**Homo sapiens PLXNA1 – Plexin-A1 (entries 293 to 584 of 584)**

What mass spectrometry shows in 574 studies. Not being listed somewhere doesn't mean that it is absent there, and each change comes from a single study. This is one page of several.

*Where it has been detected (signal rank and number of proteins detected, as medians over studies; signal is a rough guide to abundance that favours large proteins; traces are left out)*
- Jurkat cells; rank 4000 of 7600 (6 studies, 2100 to 5500)
- hESC-derived organoids; rank 3900 of 7200 (1 study)
- T cells; rank 3400 of 5400 (1 study)
- RKO cells; rank 4000 of 7300 (3 studies, 4000 to 4500)
- interventricular septum; rank 3500 of 5400 (1 study)
- HepG2 cells; rank 4200 of 8000 (10 studies, middle half 3700 to 4600)
- cardiac organoids; rank 3800 of 6600 (1 study)
- pancreatic tumor; rank 4300 of 8200 (2 studies, 2700 to 5900)
- ovarian clear cell carcinoma cells; rank 3700 of 6100 (1 study)
- HMC3 cells; rank 4300 of 8100 (2 studies, 3400 to 5200)
- A549 cells; rank 4100 of 7200 (13 studies, middle half 2600 to 4900)
- 293T cells; rank 4200 of 7600 (1 study)
- Ewing sarcoma cells; rank 4100 of 7300 (1 study)
- mammary xenograft tumor (Homo sapiens with Mus musculus); rank 4400 of 8300 (1 study)
- 293T cells (Homo sapiens with Severe acute respiratory syndrome coronavirus 2); rank 4200 of 7600 (1 study)
- hTERT RPE-1 cells; rank 4300 of 7800 (2 studies, 3900 to 4700)
- telencephalic organoids; rank 3700 of 5900 (1 study)
- MOLT-4 cells; rank 3800 of 6100 (1 study)
- A549-hACE2 cells; rank 4000 of 6700 (1 study)
- T-REx-293 cells; rank 4700 of 8900 (1 study)
- pericytes (Homo sapiens with Severe acute respiratory syndrome coronavirus 2); rank 4000 of 6500 (1 study)
- HAP1 cells; rank 4200 of 7200 (7 studies, 2200 to 5900)
- A549-hACE2 cells (Homo sapiens with Severe acute respiratory syndrome coronavirus 2); rank 4100 of 6700 (1 study)
- metastatic pancreatic ductal adenocarcinoma tumor; rank 4200 of 7000 (1 study)
- placenta barrier model; rank 4200 of 7000 (1 study)
- pericytes; rank 4000 of 6500 (1 study)
- differentiated neural progenitor cells; rank 3900 of 5900 (1 study)
- Huh7 cells (Homo sapiens with SARS coronavirus); rank 4100 of 6500 (1 study)
- LNCaP cells; rank 4800 of 8800 (1 study)
- CD4+ T cells; rank 4400 of 7700 (1 study)
- pericytes (Homo sapiens with Human immunodeficiency virus 1 with Severe acute respiratory syndrome coronavirus 2); rank 4100 of 6500 (1 study)
- iPSC-derived cardiomyocytes; rank 4000 of 6300 (4 studies, 2200 to 4300)
- cervical squamous cell carcinoma cells; rank 4100 of 6300 (1 study)
- PANC-1 cells; rank 4300 of 7200 (4 studies, 3200 to 5700)
- SNU-423 cells; rank 4200 of 6600 (1 study)
- A375R cells; rank 3900 of 5600 (1 study)
- iPSC-derived retinal pigment epithelium; rank 4500 of 7600 (1 study)
- DAOY cells; rank 4400 of 7000 (1 study)
- skin organoid epidermis; rank 4400 of 7100 (1 study)
- VL-17A cells; rank 4200 of 6100 (1 study)
- KM12C cells; rank 4400 of 6800 (1 study)
- KM12SM cells; rank 4400 of 6700 (1 study)
- H460 cells; rank 4300 of 6500 (1 study)
- choroid plexus organoids; rank 4300 of 6300 (1 study)
- trophectoderm-like cells; rank 5100 of 8600 (1 study)
- Flp-In 293 cells; rank 4800 of 7700 (1 study)
- NALM-6 cells; rank 4900 of 8100 (1 study)
- PEO1 cells; rank 4400 of 6300 (1 study)
- NCI-H660 cells; rank 5400 of 9500 (1 study)
- T47D cells; rank 4600 of 6900 (1 study)
- iPSC-derived midbrain progenitor cells; rank 4600 of 6700 (1 study)
- KM12 cells; rank 4700 of 6700 (1 study)
- retinal pigment epithelium; rank 4900 of 7100 (1 study)
- IMR-90 cells; rank 5100 of 7500 (1 study)
- articular chondrocytes; rank 5000 of 7200 (1 study)
- HMy2.C1R cells; rank 5200 of 7700 (1 study)
- breast; rank 5100 of 7300 (1 study)
- colon organoids; rank 5200 of 7400 (1 study)
- SK-MEL-2 cells; rank 5600 of 8000 (1 study)
- SW1463 cells; rank 5900 of 8600 (1 study)
- Merkel cell carcinoma xenograft tumor (Homo sapiens with Mus musculus); rank 6700 of 11000 (1 study)

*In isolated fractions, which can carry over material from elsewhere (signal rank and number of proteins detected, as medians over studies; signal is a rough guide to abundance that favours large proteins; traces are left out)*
- HaCaT cells, cell surface; rank 13 of 1100 (1 study)
- HFFF-TERT fibroblasts, cell surface; rank 22 of 1900 (2 studies, 14 to 30)
- MIA PaCa-2 cells, cell surface; rank 27 of 1300 (1 study)
- plasma cells, cell surface; rank 45 of 3500 (1 study)
- REH cells, cell surface; rank 71 of 2300 (1 study)
- pancreatic stellate cells, cell surface; rank 65 of 1800 (1 study)
- BxPC-3 cells, extracellular vesicles; rank 41 of 650 (1 study)
- PANC-1 cells, cell surface; rank 62 of 1400 (1 study)
- fibroblasts, culture medium; rank 63 of 1300 (1 study)
- N/TERT keratinocytes, cell surface; rank 100 of 2800 (1 study)
- pancreatic cancer cell lines, cell surface; rank 120 of 3600 (1 study)
- BxPC-3 cells, extracellular vesicles (Homo sapiens with Rattus norvegicus); rank 68 of 960 (1 study)
- myeloma cell lines, cell surface; rank 68 of 850 (1 study)
- T128 cells, cell surface; rank 130 of 2800 (1 study)
- THP-1 cells, cell surface; rank 56 of 540 (1 study)
- SUP-B15 cells, cell surface; rank 120 of 2300 (1 study)
- TOM-1 cells, cell surface; rank 140 of 2300 (1 study)
- L363 cells, cell surface; rank 170 of 3000 (1 study)
- OVCAR-8 cells, cell surface; rank 120 of 1300 (1 study)
- B-ALL cell lines, cell surface; rank 95 of 750 (1 study)
- myoblasts, membranes; rank 200 of 3000 (1 study)
- EBV B lymphoblastoid cells, cell surface; rank 200 of 2700 (1 study)
- RS4;11 cells, cell surface; rank 210 of 2600 (1 study)
- cardiac progenitor cells, extracellular vesicles; rank 150 of 1300 (1 study)
- cerebral cortex, synaptoneurosomes; rank 310 of 5400 (1 study)
- SEM cells, cell surface; rank 230 of 2400 (1 study)
- AMO-1 cells, cell surface; rank 250 of 2600 (3 studies, 230 to 340)
- angular gyrus, sarkosyl-insoluble fraction; rank 430 of 7500 (1 study)
- RPMI 8226 cells, cell surface; rank 270 of 2900 (2 studies, 250 to 290)
- MRC-5 cells, membranes; rank 270 of 2800 (1 study)
- HF-TERT fibroblasts, cell surface (Homo sapiens with human cytomegalovirus); rank 220 of 1700 (1 study)
- angular gyrus, Sarkosyl-soluble fraction; rank 340 of 4000 (1 study)
- iPSC-derived astrocytes, extracellular vesicles; rank 330 of 3600 (1 study)
- trophectoderm stem cells, extracellular vesicles; rank 290 of 2300 (1 study)
- fibroblasts, organelles (Homo sapiens with Murine respirovirus); rank 500 of 6700 (1 study)
- fibroblasts, organelles; rank 500 of 6700 (1 study)
- ARH-77 cells, cell surface; rank 320 of 2500 (1 study)
- white matter, extracellular vesicles; rank 380 of 3500 (1 study)
- iPSC-derived astrocytes, extracellular vesicles (Homo sapiens with JC polyomavirus); rank 390 of 3600 (1 study)
- BEL-1 cells, cell surface; rank 320 of 2300 (1 study)
- K562 cells, lysosomal insoluble fraction; rank 400 of 3600 (1 study)
- HEK293T cells, extracellular vesicles; rank 330 of 2300 (4 studies, 100 to 500)
- metastatic melanoma tissue, extracellular vesicles; rank 540 of 6000 (1 study)
- MIA PaCa-2 cells, culture medium; rank 230 of 1100 (1 study)
- K562 cells, lysosomes; rank 440 of 3700 (1 study)
- MM.1S cells, cell surface; rank 380 of 2900 (1 study)
- MDA-MB-231 cells, extracellular vesicles; rank 310 of 1600 (2 studies, 200 to 430)
- HEK293T cells, lysosomes; rank 420 of 2600 (1 study)
- PANC-1 cells, extracellular vesicles; rank 440 of 2500 (1 study)
- PANC-1 cells, culture medium; rank 330 of 1400 (2 studies, 320 to 350)
- iPSC-derived motor neurons, synaptosomes; rank 540 of 3300 (1 study)
- LAPC-4 cells, extracellular vesicles; rank 740 of 5600 (1 study)
- SW480 cells, extracellular vesicles; rank 450 of 2000 (1 study)
- naive pluripotent stem cells, chromatin; rank 770 of 5600 (1 study)
- Kelly cells, plasma membrane; rank 610 of 3400 (1 study)
- HepG2 cells, mitochondria; rank 430 of 1700 (1 study)
- iPSC-derived cortical neurons, insoluble fraction; rank 600 of 3200 (1 study)
- SH-SY5Y cells, cell surface; rank 540 of 2300 (1 study)
- Jurkat cells, extracellular vesicles; rank 730 of 4100 (2 studies, 580 to 880)
- middle frontal gyrus, membranes; rank 480 of 1700 (1 study)
- A549 cells, early endosomes (Homo sapiens with Influenza A virus); rank 1000 of 7400 (1 study)
- HEK293T cells, SEC61b-positive ER membrane vesicles; rank 510 of 1700 (1 study)
- fetal cortex cerebroids, insoluble extracellular matrix fraction; rank 620 of 2500 (1 study)
- lung adenocarcinoma cell lines, membranes; rank 590 of 2200 (1 study)
- Expi293F cells, extracellular vesicles; rank 680 of 2900 (1 study)
- NGP cells, plasma membrane; rank 940 of 5500 (1 study)
- K562 cells, mitochondria; rank 760 of 3100 (1 study)
- cerebral cortex, microvessels; rank 1100 of 6100 (1 study)
- DOK cells, migrasomes; rank 650 of 2300 (1 study)
- fibroblasts, nucleus; rank 1100 of 6600 (1 study)
- glioblastoma cells, mitochondria-associated membranes; rank 1200 of 7500 (1 study)
- A549 cells, late endosomes (Homo sapiens with Influenza A virus); rank 1200 of 7200 (1 study)
- fibroblasts, nucleus (Homo sapiens with Murine respirovirus); rank 1200 of 6600 (1 study)
- MOLM-14 cells, extracellular vesicles; rank 790 of 2800 (1 study)
- pancreatic cancer cell lines, culture medium; rank 810 of 2900 (2 studies, 520 to 1100)
- NB-EBC1 cells, plasma membrane; rank 1100 of 5000 (1 study)
- IMR-5 cells, plasma membrane; rank 1100 of 4500 (1 study)
- SK-N-BE(2)-C cells, plasma membrane; rank 1200 of 4900 (1 study)
- cancer-associated fibroblasts, culture medium; rank 1100 of 4100 (1 study)
- neuroblastoma xenograft, plasma membrane; rank 1100 of 4300 (1 study)
- rhabdomyosarcoma cells, membranes; rank 1200 of 4500 (1 study)
- lung cancer cell lines, culture medium; rank 1200 of 4100 (1 study)
- HEK293T cells, microsomes; rank 1600 of 5600 (1 study)

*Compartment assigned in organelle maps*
- plasma membrane; U2OS cells, Flp-In 293 cells, HFFF2 cells, fibroblasts, HEK293 cells, THP-1 cells, iNeurons, CFBE41o- cells

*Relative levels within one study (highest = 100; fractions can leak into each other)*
- upper aerodigestive tract cancer cell lines 100, esophagus cancer cell lines 85, autonomic ganglia cancer cell lines 82, soft tissue cancer cell lines 81, down to haematopoietic and lymphoid cancer cell lines 31
- HCC1954 cells 100, HCC1937 cells 90, BT-549 cells 73, HCC1187 cells 69, down to LCC2 cells 43
- BT-20 cells 100, MDA-MB-157 cells 87, HCC1143 cells 85, CAL-51 cells 74, down to HCC1419 cells 45
- HT-29 cells 100, induced pluripotent stem cells 80, RKO cells 38
- REH cells cell surface 100, SUP-B15 cells cell surface 40, TOM-1 cells cell surface 36, EBV B lymphoblastoid cells cell surface 23, down to BV-173 cells cell surface 1
- A375 cells 100, RPMI-7951 cells 77, SH-4 cells 67, G-361 cells 56, down to SK-MEL-3 cells 43
- ALL-PO cells 100, Jurkat cells 61, TALL-104 cells 56, MOLT-4 cells 49, down to SEM cells 11
- KYSE-270 cells 100, SU.86.86 cells 55, COR-L24 cells 25, TT cells 9
- CAL-33 cells 100, SK-N-AS cells 48, HEK293T cells 47, Jurkat cells 42
- U2OS cells 100, RPE1 cells 98, HEK293T cells 82, HCT116 cells 54
- GAMG cells 100, K562 cells 51, HEK293 cells 47, Jurkat cells 39, down to RKO cells 5
- fractions of HEK293T cells: REEP5-positive ER membrane vesicles 100, microsomes 40, whole 18
- fractions of HEK293T cells: SEC61b-positive ER membrane vesicles 100, microsomes 47, whole 32

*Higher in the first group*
- day 25 vs day 0 of differentiation, in human cerebral organoids derived from stem cells: 1.8× (n=4)
- day 43 vs day 0 of differentiation, in human cerebral organoids derived from stem cells: 1.4× (n=4)
- day 70 vs day 0 of differentiation, in human cerebral organoids derived from stem cells: 1.6× (n=4)
- day 120 vs day 0 of differentiation, in human cerebral organoids derived from stem cells: 1.4× (n=4)
- cortical organoids (IDMA medium) vs undifferentiated iPSCs, in 10-week cortical organoids differentiated from human induced pluripotent stem cells vs human induced pluripotent stem cells (UCLiOO017-A-1 line): 8.9× (n=3)
- cortical organoids (BrainPhys medium) vs undifferentiated iPSCs, in 10-week cortical organoids differentiated from human induced pluripotent stem cells vs human induced pluripotent stem cells (UCLiOO017-A-1 line): 4.7× (n=3)
- FBL knockdown vs scrambled control, 48 h, in cultured human cells: 1.6× (n=3)
- FBL knockdown vs scrambled control, 96 h, in cultured human cells: 1.7× (n=3)
- LIN28B siRNA vs non-targeting control siRNA, in human Daoy medulloblastoma cells: 1.8× (n=3)
- 14 days of differentiation (PBS) vs undifferentiated, in human neural stem cells differentiated in culture for 14 days vs human neural stem cells in culture: 2× (n=3)
- 3D bioreactor vs 2D plate culture, supermeres, in conditioned medium of human DiFi colorectal cancer cells: 2.9× (n=3)
- embryoid bodies vs iPSCs, in embryoid bodies differentiated from human hi12 iPSCs vs human hi12 induced pluripotent stem cells: 1.4× (n=3)
- TGFB1 (10 ng/mL, 48 h) vs untreated, in human HCCLM3 hepatocellular carcinoma cells: 1.8× (n=3)
- TSPAN2 overexpression vs CD63 overexpression, in extracellular vesicles from human HEK-293T cells: 1.6× (n=3)
- cPDS vs untreated, in human HEK293T cells: 1.7× (n=5)
- day 1 vs day 0 of neuronal differentiation, in H9 human embryonic stem cells differentiating into induced neurons by NGN2 induction: 1.4× (n=2)
- day 2 vs day 0 of neuronal differentiation, in H9 human embryonic stem cells differentiating into induced neurons by NGN2 induction: 1.6× (n=2)
- day 6 vs day 0 of neuronal differentiation, in H9 human embryonic stem cells differentiating into induced neurons by NGN2 induction: 1.8× (n=2)
- day 8 vs day 0 of neuronal differentiation, in H9 human embryonic stem cells differentiating into induced neurons by NGN2 induction: 2.1× (n=2); this study has 2 more such comparisons
- 9 days of differentiation vs undifferentiated iPSCs, in human iPSC-derived NGN2-induced glial-free excitatory neurons (igNeurons) differentiated from iPSCs: 5× (n=3)
- day 40 neurons vs undifferentiated iPSCs, in human iPSC-derived NGN2-induced glial-free excitatory neurons (igNeurons) differentiated from iPSCs: 10× (n=3)
- day 7 of neuronal induction vs undifferentiated iPSCs, in human iPSC-derived cells carrying doxycycline-inducible NGN2, cultured feeder-free: 2.9× (n=3)
- day 14 of neuronal induction vs undifferentiated iPSCs, in human iPSC-derived cells carrying doxycycline-inducible NGN2, cultured feeder-free: 4.4× (n=3)
- day 3 of neuronal differentiation vs undifferentiated iPSCs, in human KOLF2.1J iPSCs differentiated into neurons in culture: 3.6× (n=5)
- day 7 of neuronal differentiation vs undifferentiated iPSCs, in human KOLF2.1J iPSCs differentiated into neurons in culture: 9.4× (n=5)
- day 10 of neuronal differentiation vs undifferentiated iPSCs, in human KOLF2.1J iPSCs differentiated into neurons in culture: 11× (n=5)
- day 14 of neuronal differentiation vs undifferentiated iPSCs, in human KOLF2.1J iPSCs differentiated into neurons in culture: 14× (n=5); this study has 2 more such comparisons
- day 5 vs day 3 of doxycycline-induced NGN3 differentiation, in human NGN3-inducible iPSC-derived neurons (NGN3m line) differentiated in culture: 1.5× (n=3)
- day 4 of differentiation vs day 0 iPSCs, in human Ff-I01 iPSCs differentiated into hepatocyte-like cells in 2D culture: 1.7× (n=2)
- day 7 of differentiation vs day 0 iPSCs, in human Ff-I01 iPSCs differentiated into hepatocyte-like cells in 2D culture: 2.5× (n=3)
- day 9 of differentiation vs day 0 iPSCs, in human Ff-I01 iPSCs differentiated into hepatocyte-like cells in 2D culture: 2.3× (n=3)
- day 11 of differentiation vs day 0 iPSCs, in human Ff-I01 iPSCs differentiated into hepatocyte-like cells in 2D culture: 2.5× (n=3); this study has 3 more such comparisons
- differentiation day 3 (72 h) vs proliferating myoblasts (day -1), in immortalized human KM155C25 skeletal muscle satellite cells: 1.4× (n=3)
- differentiation day 4 (96 h) vs proliferating myoblasts (day -1), in immortalized human KM155C25 skeletal muscle satellite cells: 1.5× (n=3)
- day 15 of differentiation vs day 0, wild type, in human LUHMES cells differentiated towards neurons in culture: 6.5× (n=3)
- palbociclib (7 days) vs DMSO, in serum-containing medium, in human MDA-MB-231 breast cancer cells: 1.9× (n=2)
- MDA-MB-231 triple-negative breast cancer cells vs non-tumorigenic MCF-10A cells, in human MDA-MB-231 breast cancer cells vs human MCF-10A breast epithelial cells: 3.4× (n=9)
- radioresistant vs parental (radiosensitive), in human MDA-MB-231 triple-negative breast cancer cells: 1.9× (n=3)
- PMA (96 h) vs untreated, in human MO3.13 oligodendroglial cell line: 2× (n=3)
- neural progenitor cells vs pluripotent stem cells, in neural progenitor cells differentiated from human induced pluripotent stem cells vs human induced pluripotent stem cells: 1.9× (n=6)
- DOT1L inhibitor plus EZH2 inhibitor vs DMSO, in human OCI-Ly18 diffuse large B cell lymphoma cells: 2× (n=4)
- DOT1L inhibitor plus EZH2 inhibitor vs DMSO, in human OCI-Ly8 diffuse large B cell lymphoma cells: 1.6× (n=4)
- 5 uM brequinar (24 h) vs DMSO, in human PaTu-8988T pancreatic cancer cells: 1.6× (n=3)
- day 18 vs day 0 of neuronal induction, 3D culture, in human ReNcell neural stem cells differentiated into neurons: 1.4× (n=2)
- differentiated vs undifferentiated, wild type, in human SH-SY5Y neuroblastoma cells: quantified only in Diff WT (n=3)
- 8 days vs 0 min of differentiation, in human pluripotent stem cells differentiating into cerebral organoids: 1.4× (n=4)
- CKD stage 3 vs healthy controls, in urine of adult people: 5.2× (n=6)

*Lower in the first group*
- nsp15 K290A EndoU mutant vs wild-type SARS-CoV-2 (72 h), in human stem cell-derived lung alveolar type II epithelial cells: 1.7× (n=3)
- EBV infection (4 days) vs uninfected, in primary B cells isolated from human peripheral blood and cultured: 2.1× (n=3)
- EBV infection (7 days) vs uninfected, in primary B cells isolated from human peripheral blood and cultured: 2.5× (n=3)
- EBV infection (28 days) vs uninfected, in primary B cells isolated from human peripheral blood and cultured: 3.1× (n=3)
- rosiglitazone vs solvent control, in adipocytes differentiated in culture from stromal vascular fraction cells of human subcutaneous adipose tissue: 2.1× (n=7)
- cerebral amyloid angiopathy vs non-demented controls (Braak 0-3), in frontal cortex tissue homogenates from human donors: 1.8× (n=5)
- ATPAF1, ATPAF2 and FMC1 triple knockout vs wild type, in mitoplasts from human HEK293 cells: 1.6× (n=2)
- chronic heat stress 39 °C for 1 day vs 37 °C, wild type, in human HEK293T cells: 1.5× (n=3)
- chronic heat stress 39 °C for 4 days vs 37 °C, Hsp90α knockout, in human HEK293T cells: 1.8× (n=3)
- vaccinia virus infection (18 h) vs mock, in human HFFF-TERT fibroblasts, cell-surface glycoprotein enrichment: 1.6× (n=2)
- NCGC-6782 (1 µM, 24 h) vs DMSO, in human HT-1080 cells: 1.8× (n=4)
- Zika virus infection vs mock, in empty-vector control cells, in human Huh7.5 hepatoma cells transduced with lentivirus: 2.1× (n=4)
- dengue virus 2 infection vs mock, in empty-vector control cells, in human Huh7.5 hepatoma cells transduced with lentivirus: 2× (n=5)
- Inflachromene (5 days) vs untreated, in proliferative early-passage human IMR90 lung fibroblasts: 1.7× (n=3)
- iPSC 201B7 vs parental dermal fibroblasts, in human induced pluripotent stem cells 201B7 vs human dermal fibroblasts HDF1388 in culture: 2.5× (n=3)
- JC polyomavirus infection (day 21) vs mock infection, in small extracellular vesicles from the supernatant of human iPSC-derived astrocytes: 1.9× (n=4)
- JC polyomavirus infection (day 28) vs mock infection, in small extracellular vesicles from the supernatant of human iPSC-derived astrocytes: 1.9× (n=4)
- chronic BRAF-inhibitor resistant vs parental, both DMSO-treated, in human K029A melanoma cells: 2.5× (n=3)
- ATP6V1E1 knockdown vs non-targeting control, in lysosomes isolated by Lyso-IP from human K562 CRISPRi cells (total lysosomal extract): 1.4× (n=3)
- hepatocellular carcinoma vs intrahepatic cholangiocarcinoma on normal liver, in fresh-frozen tumour tissue from patients with liver or bile duct cancers: 5× (n=6)
- LNCaP prostate cancer cells vs benign RWPE-1 cells, both in MEM, in human LNCaP prostate cancer cells vs human RWPE-1 benign prostate epithelial cells: 2.1× (n=3)
- BMH-21 (18 h) vs untreated, in human MDA-MB-231 breast cancer cells: 1.5× (n=5)
- TR-57 (150 nM, 48 h) vs DMSO vehicle, in human MDA-MB-231 triple-negative breast cancer cells: 1.8× (n=11)
- interferon gamma (M1 polarisation) vs M-CSF-only control, in surface proteins of human monocyte-derived macrophages differentiated in culture from CD14+ blood monocytes: 2.1× (n=2)
- interleukin-4 (M2a polarisation) vs M-CSF-only control, in surface proteins of human monocyte-derived macrophages differentiated in culture from CD14+ blood monocytes: 2.4× (n=2)
- M1 polarization (LPS + IFN-gamma) vs M2 polarization (IL-4 + IL-13), in in vitro polarized macrophages derived from blood monocytes of healthy donors: 2.8× (n=3)
- ALKAL2 with lorlatinib vs ALKAL2 alone, 24 h, in human NB1 neuroblastoma cells: 1.6× (n=2)
- day 59 duct-like organoids vs day 13 pancreatic progenitors, in pancreatic cells differentiated in vitro from human embryonic stem cell line HUES8: 2.5× (n=3)
- 5 uM brequinar (7 days) vs DMSO, in human PaTu-8902 pancreatic cancer cells: 3× (n=3)
- ZNF217 knockout vs wild type, in human RC-K8 lymphoma cell clones: 1.8× (n=4)
- differentiation for 10 days vs undifferentiated, wild type, in human SH-SY5Y neuroblastoma cells: 1.5× (n=3)
- MZ1-resistant vs parental, in human SUM159 breast cancer cells: 2.8× (n=4)
- TBXT-inhibiting DARPin D4 vs control DARPin E3_5, both with non-targeting sgRNA, in human UM-Chor1 chordoma cells expressing Cas9: 1.6× (n=3)

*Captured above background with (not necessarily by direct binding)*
- CAR-BirA BioID vs control construct, in streptavidin pull-downs from human 16HBE bronchial epithelial cells: quantified only in CAR-BirA (n=4)
- CD9-TurboID vs cytosolic TurboID, 30 min biotin, in streptavidin pull-downs of biotinylated proteins from CD9-knockout human A549 lung epithelial cells: quantified only in CD9 uninfected 30 min (n=3)
- CD9-TurboID vs cytosolic TurboID, 60 min biotin, in streptavidin pull-downs of biotinylated proteins from CD9-knockout human A549 lung epithelial cells: quantified only in CD9 uninfected 60 min (n=3)
- CD9-TurboID vs cytosolic TurboID, 240 min biotin, in streptavidin pull-downs of biotinylated proteins from CD9-knockout human A549 lung epithelial cells: quantified only in CD9 uninfected 240 min (n=3)
- anti-PD-L1 proximity biotinylation pull-down vs IgG1 isotype control, in streptavidin pull-downs of surface proximity-biotinylated proteins from human BLM melanoma cells: 4.4× (n=3)
- StcE E447D pull-down vs unenriched lysate, in StcE E447D mucin pull-downs from human Capan-2 pancreatic cancer cell lysate vs human Capan-2 pancreatic cancer cell lysate: 20× (n=3)
- TurboID-CFTR WT pull-down vs non-transfected cells, in streptavidin pull-downs of biotinylated proteins from human HEK293 cells: quantified only in TurboID-CFTR WT (n=4)
- LYN-miniTurbo pull-down vs GFP-miniTurbo, both DMSO, in streptavidin pull-downs of miniTurbo proximity labelling in human Flp-In T-REx 293 cells: 9.4× (n=3)
- TurboID-TMEM192 vs cytosolic TurboID-NES, both after starvation and replenishment, in streptavidin pull-downs of biotinylated proteins from human Flp-In T-REx 293 cells expressing TurboID fusions: quantified only in TMEM192 replenished (n=3)
- biotinylated glycoproteins vs non-biotinylated background, parental cells, in cell surface of human 293T cells: 270× (n=4)
- biotinylated glycoproteins vs non-biotinylated background, TECPR2 mutant cells, in cell surface of human 293T cells: 360× (n=4)
- miniTurbo-CSNK1G1 (30 min biotin) vs miniTurbo-V5 alone (60 min biotin), in streptavidin pull-downs from human HEK293T cells: quantified only in CK1γ1 bait (n=3)
- miniTurbo-CSNK1G3 (30 min biotin) vs miniTurbo-V5 alone (60 min biotin), in streptavidin pull-downs from human HEK293T cells: quantified only in CK1γ3 bait (n=3)
- TLR7 probe vs IgG control, in streptavidin pull-downs of cell-surface proximity-labelled human MEL562 melanoma cells: 8.7× (n=3)
- TYK2-TurboID vs TurboID-GFP-NES, both with IFN-α2 for 120 min, in streptavidin pull-downs of biotinylated proteins from human MRC-5/hTERT lung fibroblasts expressing TurboID fusions: quantified only in TYK2 120 min (n=3)
- biotin-labelled surface pull-down vs no-biotin control, in surface-biotinylated proteins from human NCH82 glioblastoma cells: quantified only in NCH82 biotin (n=3)
- surface-biotinylated capture vs control capture, hypoxia, in streptavidin pull-downs from patient-derived glioblastoma culture U3017MG: 8.6× (n=3)
- biotin-labelled surface pull-down vs no-biotin control, in surface-biotinylated proteins from human U-87 MG glioblastoma cells: quantified only in U87 biotin (n=3)
- Myc-PKC alpha wild-type pull-down vs empty vector pull-down, in anti-Myc pull-downs from human U87MG glioblastoma cells transfected with Myc-tagged PKC alpha constructs: quantified only in PKCa WT (n=3)

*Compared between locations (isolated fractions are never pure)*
- density fraction 7 (mitochondria-enriched EVs) vs fraction 4 (endo-lysosomal-enriched EVs), in extracellular vesicles isolated by density gradient from postmortem brain tissue of individuals with Alzheimer's disease: 1.6× lower (n=8)
- P1 subpopulation vs unfractionated bulk sEVs, in Homo sapiens cardiac progenitor cells extracellular vesicles: 6.8× higher (n=4)
- P1 vs P2 subpopulation, in small extracellular vesicles from human cardiac progenitor cell cultures, SEC-separated: 7.8× higher (n=4)
- membrane/organelle fraction vs cytosol, resting cells, in Homo sapiens CD4+ T cells: 1.9× higher (n=3)
- isolated cerebral vessels vs bulk cortical tissue, in cortical brain tissue of healthy adult humans: 3.9× lower (n=4)
- supermeres vs extracellular vesicle pellet, 3D culture, in conditioned medium of human DiFi colorectal cancer cells: 11× higher (n=3)
- heavy EVs vs small EVs, in conditioned medium of human DiFi colorectal cancer cells grown in a 3D hollow-fiber bioreactor: 9× lower (n=4)
- non-vesicular fraction vs small EVs, in conditioned medium of human DiFi colorectal cancer cells grown in a 3D hollow-fiber bioreactor: quantified only in Small EVs (n=4)
- fibroblasts vs iPSCs, in Homo sapiens: 1.6× higher (n=3)
- microsomes vs cell lysate, in human HEK293T cells expressing cleavable epitope-tagged REEP5: 2× higher (n=3)
- microsomes vs cell lysate, in human HEK293T cells expressing cleavable epitope-tagged SEC61b: 1.4× higher (n=3)
- hepatic stellate cells vs hepatocytes, in Homo sapiens: quantified only in Stellate cells (n=3)
- neurites vs somata, wild-type ZNF804A, in Homo sapiens iPSC-derived cortical neurons: 1.7× higher (n=5)
- 30,000 g pellet vs 10,000 g pellet, in extracellular vesicles from conditioned medium of human Jurkat cells: 1.8× higher (n=3)
- 100,000 g pellet vs 10,000 g pellet, in extracellular vesicles from conditioned medium of human Jurkat cells: 3× higher (n=3)
- MoVes vs small EVs, in extracellular vesicles from human MDA-MB-231 breast cancer cells: 1.8× lower (n=3)
- RKO cells vs iPSCs, in Homo sapiens: 2.1× lower (n=3)
- small extracellular vesicles vs cell lysate, in human SW480 colorectal cancer cells: quantified only in SW480 sEV (n=3)
- large extracellular vesicles vs cell lysate, in human SW480 colorectal cancer cells: quantified only in SW480 lEV (n=3)
- small extracellular vesicles vs cell lysate, in human SW620 colorectal cancer cells: quantified only in SW620 sEV (n=3)
- large extracellular vesicles vs cell lysate, in human SW620 colorectal cancer cells: quantified only in SW620 lEV (n=3)
- extracellular vesicles vs whole cell lysate, in Homo sapiens trophectoderm stem cells: 170× higher (n=6)
- white matter vs cortex in control brain, in laser-microdissected formalin-fixed post-mortem human brain tissue: 6.7× lower (n=3)

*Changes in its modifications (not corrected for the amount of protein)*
- S1290 phosphorylation (Q9UIW2): 10% serum (10 min) vs untreated, in human cardiac myocytes (HCM) in culture: 2.2× lower (n=4)
- S1619 phosphorylation (Q9UIW2): vvDD-IL2 vaccinia virus infection vs mock, in human PANC-1 pancreatic carcinoma cells: 1.3× higher (n=4)
- S1632 phosphorylation (Q9UIW2): cisplatin for 24 h vs untreated, V5 control cells, in human OVCAR5 ovarian cancer cells: 2.2× higher (n=4)
- S1632 phosphorylation (Q9UIW2): cisplatin for 24 h vs untreated, V5-CT45 cells, in human OVCAR5 ovarian cancer cells: 2.1× higher (n=4)
- S1635 phosphorylation (Q9UIW2): cisplatin for 24 h vs untreated, V5 control cells, in human OVCAR5 ovarian cancer cells: 2.9× higher (n=4)
- S1635 phosphorylation (Q9UIW2): cisplatin for 24 h vs untreated, V5-CT45 cells, in human OVCAR5 ovarian cancer cells: 4× higher (n=4)
- S1672 phosphorylation (Q9UIW2): vvDD-IL2 vaccinia virus infection vs mock, in human PANC-1 pancreatic carcinoma cells: 1.4× higher (n=4)
- S1795 phosphorylation (Q9UIW2): 8 days vs 0 min of differentiation, in human pluripotent stem cells differentiating into cerebral organoids: 1.9× higher (n=4)
- S870 phosphorylation (Q9UIW2): cisplatin for 24 h vs untreated, V5-CT45 cells, in human OVCAR5 ovarian cancer cells: quantified only in CT45 untreated (n=4)
- T1615 phosphorylation (Q9UIW2): Prostetin (250 nM, 1 h) vs DMSO, both stimulated with bFGF, in human D425 medulloblastoma cells: 1.5× lower (n=3)
- T1615 phosphorylation (Q9UIW2): 8 days vs 0 min of differentiation, in human pluripotent stem cells differentiating into cerebral organoids: 1.7× higher (n=4)
- Y377 phosphorylation (Q9UIW2): lipid-tethered Siglec-9 glycopolypeptide vs vehicle, both with LPS for 5 min, in CMAS knockout THP-1 macrophages stimulated with LPS: 1.4× higher (n=3)